## Arabidopsis thaliana PRXQ (Peroxiredoxin Q, chloroplastic) [Q9LU86]

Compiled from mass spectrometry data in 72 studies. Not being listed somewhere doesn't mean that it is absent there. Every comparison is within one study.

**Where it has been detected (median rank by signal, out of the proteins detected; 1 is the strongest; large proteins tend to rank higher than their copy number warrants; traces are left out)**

whole plant — #130 of 4600 (5 studies, 51 to 1600)
dry seed — #120 of 2800 (1 study)
leaf — #100 of 1800 (17 studies, middle half 82 to 170)
phyllosphere (Methylobacterium extorquens with Arabidopsis thaliana) — #120 of 2200 (1 study)
shoot — #190 of 4400 (5 studies, 86 to 610)
seed — #210 of 4400 (2 studies, 65 to 350)
seedling — #250 of 3900 (20 studies, middle half 170 to 300)
seedling (Arabidopsis thaliana with Actinacidiphila bryophytorum) — #220 of 2400 (1 study)
leaf epidermis — #280 of 3700 (1 study)
rosette — #240 of 2500 (5 studies, 49 to 460)
seedling (Arabidopsis thaliana with Actinacidiphila cocklensis) — #240 of 2400 (1 study)
leaf epidermis (Arabidopsis thaliana with Fusarium graminearum) — #390 of 3600 (1 study)
mature pollen — #550 of 3700 (1 study)
leaf trichomes — #350 of 940 (1 study)
cell suspension culture — #1400 of 4800 (1 study)
cultured cells — #1600 of 3500 (1 study)
root — #2700 of 6600 (3 studies, 1000 to 3700)

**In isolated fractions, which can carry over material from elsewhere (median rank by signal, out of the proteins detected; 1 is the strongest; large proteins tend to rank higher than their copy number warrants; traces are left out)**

leaf, soluble fraction — #68 of 2000 (2 studies, 64 to 72)
leaf apoplast, apoplastic fluid — #64 of 1400 (2 studies, 29 to 98)
leaf apoplast, apoplastic fluid (Arabidopsis thaliana with Albugo laibachii) — #77 of 2000 (1 study)
shoot, thylakoids — #88 of 2600 (1 study)
chloroplasts — #120 of 3700 (1 study)
leaf apoplast, apoplastic fluid (Arabidopsis thaliana with Albugo candida) — #150 of 2000 (1 study)
rosette, apoplast — #100 of 820 (1 study)
seed, monosomes — #290 of 6300 (1 study)
leaf, chloroplasts — #140 of 1400 (1 study)
leaf, thylakoid membranes — #130 of 1100 (3 studies, 96 to 170)
leaf, ammonium sulfate fraction — #200 of 1300 (1 study)
leaf, membranes — #530 of 2600 (1 study)
seed, polysomes — #960 of 5300 (1 study)

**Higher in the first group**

24 h white light vs 0 h (etiolated), in whole seedlings of Arabidopsis thaliana Col-0 grown 3 days in the dark: 2x (n=3)
48 h white light vs 0 h (etiolated), in whole seedlings of Arabidopsis thaliana Col-0 grown 3 days in the dark: 2.5x (n=3)
72 h white light vs 0 h (etiolated), in whole seedlings of Arabidopsis thaliana Col-0 grown 3 days in the dark: 3.5x (n=3)
96 h white light vs 0 h (etiolated), in whole seedlings of Arabidopsis thaliana Col-0 grown 3 days in the dark: 3.5x (n=3)
light-grown vs dark-grown, in Arabidopsis thaliana cell suspension cultures: 4.7x (n=4)

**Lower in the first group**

phosphite vs phosphate-starved, in Arabidopsis thaliana suspension cell cultures: 1.6x (n=4)
ciaf1-1 mutant vs wild type Col-0, in leaves of mature rosette of Arabidopsis thaliana: 1.3x (n=2)
imbibed (48 h) vs after-ripened seeds, monosomal fraction, in seeds of Arabidopsis thaliana accession Cvi-0: 2.1x (n=3)
gun1-101 clpc1 double mutant (20 days) vs wild type (11 days), in seedlings of Arabidopsis thaliana Col-0: 1.6x (n=3)
bpg2 mutant with heterozygous uS10c deletion vs wild type, in 3-day-old Arabidopsis thaliana seedlings: 1.6x (n=3)
rof1 rof2 double mutant vs wild type, both at 22 °C, in rof1 rof2 double mutant Arabidopsis thaliana seedlings vs wild-type Arabidopsis thaliana seedlings: 1.7x (n=3)
lincomycin vs untreated, in Col-0, in 6-day-old Arabidopsis thaliana Col-0 seedlings: 26x (n=3)
lincomycin vs untreated, in gun1-102 mutant, in 6-day-old Arabidopsis thaliana gun1-102 mutant seedlings: 15x (n=3)
var1-1 mutant vs wild type, under cold stress at 12 °C, in whole Arabidopsis thaliana plants: 2x (n=3)
nitrogen starvation vs control with nitrogen, in Arabidopsis thaliana Col-0 plants: 3.8x (n=4)
nitrogen starvation vs control with nitrogen, in atg5 knockout, in Arabidopsis thaliana plants: 3.3x (n=4)
nitrogen starvation vs control with nitrogen, in atg7 knockout, in Arabidopsis thaliana plants: 1.9x (n=4)

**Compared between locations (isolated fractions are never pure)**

purified trichomes vs trichome-depleted leaf, in Arabidopsis thaliana: 10x lower (n=4)